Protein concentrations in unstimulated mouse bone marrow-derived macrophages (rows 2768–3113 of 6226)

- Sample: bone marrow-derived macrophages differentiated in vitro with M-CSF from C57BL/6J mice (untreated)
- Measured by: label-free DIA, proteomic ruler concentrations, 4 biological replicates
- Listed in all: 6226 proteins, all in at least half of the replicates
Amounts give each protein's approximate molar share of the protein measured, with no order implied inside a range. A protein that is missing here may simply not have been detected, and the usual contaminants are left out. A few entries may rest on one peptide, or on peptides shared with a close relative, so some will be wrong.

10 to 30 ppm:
- 1700009N14Rik
- 9930111J21Rik1
- Aak1
- Aarsd1
- Abi3
- Acp6
- Actr3b
- Adam17
- Adap1
- Ak4
- Akap10
- Akt1s1
- Alg2
- Ankrd44
- Arf2
- Arfgef2
- Arhgap10
- Arhgap22
- Atf3
- Bcl10
- Bcl7b
- Bloc1s1
- Bnip2
- Bst1
- C1qtnf3
- Casp7
- Cbx5
- Ccdc50
- Ccz1
- Cd300ld3
- Cd5l
- Cd63
- Cd93
- Chkb
- Chp1
- Cirbp
- Clip2
- Cmbl
- Cpox
- Creb1
- Ctps1
- Cul4a
- Cul4b
- Cux1
- Cxcl14
- Ddah2
- Dennd4b
- Dgkz
- Dhodh
- Dhx30
- Dnajc19
- Dpep2
- Dpf2
- Dynll2
- Ebi3
- Eci2
- Eif2b5
- Elp3
- Emc4
- Eri3
- Exosc6
- F2
- Fam91a1
- Fam98a
- Fbxo6
- Fes
- Fndc3a
- Fundc2
- Gcdh
- Gipc1
- Gnpnat1
- Golga7
- Golph3
- Gsdme
- Gtpbp1
- Gtpbp4
- H1f10
- Hacd2
- Hars2
- Idi1
- Ier3ip1
- Igsf6
- Ik
- Ikbkg
- Impact
- Inf2
- Irak3
- Itgb5
- Itsn2
- Jup
- Keap1
- Kif3a
- Lacc1
- Lancl2
- Lcmt1
- Lrrfip2
- Luc7l3
- Man2c1
- Mapk9
- Mgat1
- Mmut
- Mon2
- Mpi
- Mroh1
- Mrpl17
- Mrpl21
- Mrps17
- Mtatp8
- Mthfsl
- Mvd
- Naa20
- Nanp
- Napsa
- Ncbp1
- Nenf
- Nfu1
- Nop2
- Nrp1
- Nt5c3b
- Ntmt1
- Nudt16l1
- Nup50
- Nup62
- Pabpc4
- Pacs1
- Paox
- Parp12
- Pde12
- Pdhx
- Pds5a
- Pes1
- Pex14
- Pi4ka
- Pla2g4a
- Pnn
- Pofut2
- Poldip2
- Ppm1f
- Ppp6r1
- Prkcb
- Prpf38a
- Prpf40a
- Psmf1
- Ptpn18
- Ptprj
- UPF0729 protein C18orf32 homolog (Q91WE4)
- Rad21
- Ranbp2
- Raver1
- Riok3
- Rnaseh2a
- Rnf7
- Rock1
- Rpl7l1
- Sart1
- Scyl1
- Scyl2
- Sdhd
- Septin6
- Serf2
- Serpinb8
- Setd3
- Sf3b4
- Sgk3
- Shc1
- Sipa1
- Slc15a4
- Slc2a6
- Slc35b2
- Slc43a2
- Smarca4
- Smyd5
- Snapin
- Specc1
- Sptlc1
- Ssh3
- Stam2
- Stk10
- Stk3
- Stn1
- Strn4
- Sumf2
- Sympk
- Tbc1d22a
- Tbck
- Tbl1xr1
- Tbl2
- Timm10
- Timm17b
- Timm9
- Tmbim6
- Tmem126a
- Tmem165
- Tnfaip2
- Tnpo3
- Tor1a
- Tor1aip2
- Tpr
- Tprg1l
- Trappc8
- Trim34a
- Trip12
- Ube2d3
- Uqcr11
- Vps13c
- Vrk2
- Wbp11
- Wdr11
- Wdr18
- Wdr41
- Wdr77
- Wdr81
- Xaf1
- Xpo7
- Xpot
- Ybx3
- Yipf5
- Ypel5
- Zfpl1
- Zranb2

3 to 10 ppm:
- Abcc3
- Abhd5
- Acot8
- Agpat4
- Ankmy2
- Antxr2
- Apobec3
- Araf
- Arhgap12
- Ascc3
- Atg12
- Atxn3
- Ccdc25
- Cdk11b
- Cers6
- Chchd2
- Ckap5
- Cnot9
- Cnrip1
- Cpsf3
- Csnk1d
- Csrp2
- Des
- Dock7
- Dpp9
- Fcgr4
- Fermt2
- Fgl2
- Gbe1
- Gsk3a
- Gys1
- Hccs
- Heatr6
- Hook3
- Hspa4l
- Igf2bp2
- Igf2r
- Itsn1
- Kpna6
- Larp4b
- Lemd2
- Lyz1
- Macf1
- Maea
- Mark2
- Mboat7
- Mccc2
- Mcub
- Mdga1
- Mia2
- Mmgt1
- Morc3
- Mrpl11
- Mrpl15
- Mrpl23
- Mrpl39
- Mrpl4
- Mrps26
- Ms4a4a
- Mtnd1
- Nasp
- Nelfcd
- Nfam1
- Nfatc2
- Nfxl1
- Nhlrc2
- Nhp2
- Nipsnap1
- Nop16
- Nudt9
- Nup205
- Nup35
- Nup54
- Olfr618
- Otud6b
- Otulin
- Oxsm
- Paxbp1
- Peak1
- Pelp1
- Pgm2l1
- Pik3r4
- Poglut1
- Poglut3
- Poldip3
- Postn
- Ppp2r5e
- Ppp4r1
- Psen2
- Psmg4
- Rab24
- Rab3gap1
- Rab5if
- Reep3
- Rfc2
- Rfc5
- Rida
- Rpe
- Rrm1
- S100a9
- Sdf4
- Serpinb1a
- Shmt1
- Sigmar1
- Slc16a3
- Slc25a51
- Slc27a4
- Srsf11
- Tbc1d10b
- Tbcel
- Thoc6
- Timm23
- Tlr8
- Tmem104
- Tmem230
- Tmem30a
- Trabd
- Trappc2
- Tubg1
- Uckl1
- Vamp4
- Vav3
- Wdfy4
- Wdr43
- Yipf4
- Zbtb8os